# Proteins captured by a cysteine-reactive pyridoxal probe (50 µM) in living Escherichia coli K-12

Pyridoxal kinases make the cofactor pyridoxal phosphate, and some use a lid cysteine that forms a hemithioacetal with pyridoxal during catalysis. The probe is a pyridoxal mimic that carries an alkyne handle and an electrophilic trap in place of the aldehyde, so it irreversibly labels such cysteines. E. coli cells were treated with the probe or with DMSO. Labelled proteins were then clicked to biotin, pulled down on avidin and quantified without labels.

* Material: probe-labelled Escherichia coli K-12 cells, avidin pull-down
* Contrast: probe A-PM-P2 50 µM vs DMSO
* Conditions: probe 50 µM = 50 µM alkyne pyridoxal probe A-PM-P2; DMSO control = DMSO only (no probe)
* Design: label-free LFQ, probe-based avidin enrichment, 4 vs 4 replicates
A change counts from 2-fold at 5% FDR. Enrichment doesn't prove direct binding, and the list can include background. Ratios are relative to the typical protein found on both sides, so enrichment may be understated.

Of 838 proteins tested, 70 were enriched.

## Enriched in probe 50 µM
Gene	Factor	Same direction in	q
rsmI	570-fold	4/4	6e-10
gstA	74-fold	4/4	3e-14
pdxY	47-fold	4/4	1e-12
trxA	16-fold	4/4	3e-13
tdcF	15-fold	4/4	2e-10
dapA	14-fold	4/4	1e-11
polA	13-fold	4/4	1e-13
mprA	10-fold	4/4	6e-10
nfuA	8.5-fold	4/4	8e-11
mgsA	8.5-fold	4/4	2e-09
pyrC	7.9-fold	4/4	1e-11
yjjI	7.4-fold	4/4	9e-11
gatA	7.3-fold	4/4	6e-12
dsbC	7.3-fold	4/4	2e-10
yiiM	6.8-fold	4/4	4e-11
yjdC	6.3-fold	4/4	3e-09
katG	5.8-fold	4/4	3e-13
fnr	5.6-fold	4/4	1e-07
tyrB	5.5-fold	4/4	2e-10
aat	5.5-fold	4/4	4e-08
ilvB	5.4-fold	4/4	3e-10
rlmN	5.2-fold	4/4	1e-07
ahpC	5-fold	4/4	1e-12
gcl	4.9-fold	4/4	1e-07
iscU	4.6-fold	4/4	2e-08
miaB	4.5-fold	4/4	4e-09
zwf	4.3-fold	4/4	1e-10
iscA	3.9-fold	4/4	1e-08
gpsA	3.7-fold	4/4	7e-09
sdaB	3.7-fold	4/4	1e-07
gshA	3.7-fold	4/4	8e-11
guaC	3.4-fold	4/4	3e-09
tdcG	3.4-fold	4/4	5e-05
moaB	3.3-fold	4/4	8e-08
thyA	3.1-fold	4/4	7e-07
ygfM	3.1-fold	4/4	5e-07
bioD2	3.1-fold	4/4	2e-07
slyD	3-fold	4/4	4e-08
erpA	2.8-fold	4/4	7e-09
proA	2.8-fold	4/4	1e-07
coaBC	2.7-fold	4/4	3e-07
yihD	2.7-fold	4/4	1e-07
ygfZ	2.7-fold	4/4	7e-10
gatZ	2.6-fold	4/4	5e-09
yfcZ	2.5-fold	4/4	2e-07
murI	2.5-fold	4/4	0.0001
rclA	2.5-fold	4/4	2e-06
ispH	2.4-fold	4/4	2e-05
asnA	2.4-fold	4/4	1e-07
oxyR	2.4-fold	4/4	2e-05
selD	2.4-fold	4/4	1e-08
uvrY	2.4-fold	4/4	5e-06
fumA	2.4-fold	4/4	2e-10
ychF	2.3-fold	4/4	5e-08
ygaM	2.3-fold	4/4	2e-05
rimO	2.2-fold	4/4	0.001
lipA	2.1-fold	4/4	2e-06
ycfP	2.1-fold	4/4	1e-06
hldE	2.1-fold	4/4	2e-07
btuE	2.1-fold	4/4	4e-07
garD	2.1-fold	3/3	0.0008
slyA	2-fold	4/4	2e-06
xdhA	2-fold	4/4	2e-06

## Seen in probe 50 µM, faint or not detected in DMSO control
Gene name	Replicates detected
marR	4/4
ydhQ	4/4
ynjA	4/4
syd	4/4
aroM	4/4
rpmD	4/4
trxC	4/4

The values show enrichment relative to a no-probe pull-down, not changes in abundance. PdxY is among the most strongly captured proteins, alongside a methyltransferase and glutathione S-transferase GstA. At this dose many thiol redox and iron-sulfur proteins appear as well (thioredoxins 1 and 2, AhpC, OxyR, IscU, IscA, NfuA), which points to broader labelling of reactive cysteines.